## rplV, Large ribosomal subunit protein uL22 in Zymomonas mobilis

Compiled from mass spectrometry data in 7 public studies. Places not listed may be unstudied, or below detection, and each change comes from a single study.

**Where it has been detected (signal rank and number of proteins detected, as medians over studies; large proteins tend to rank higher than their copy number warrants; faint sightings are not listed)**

- cultured cells	#75 of 1500 (7 studies, 67 to 98)

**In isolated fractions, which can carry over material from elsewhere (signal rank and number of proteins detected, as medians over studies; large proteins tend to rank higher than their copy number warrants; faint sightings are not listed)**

- cultured cells, culture medium	#120 of 1200 (1 study)

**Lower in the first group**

- cell pellets of Zymomonas mobilis ZM4 expressing Caulobacter crescentus glycosyl hydrolase GH3 | cellobiose-adapted growth vs glucose growth | 1.6x (n=3)
- extracellular fraction (culture supernatant) of Zymomonas mobilis ZM4 expressing Caulobacter crescentus glycosyl hydrolase GH3 | cellobiose-adapted growth vs glucose growth | 1.9x (n=3)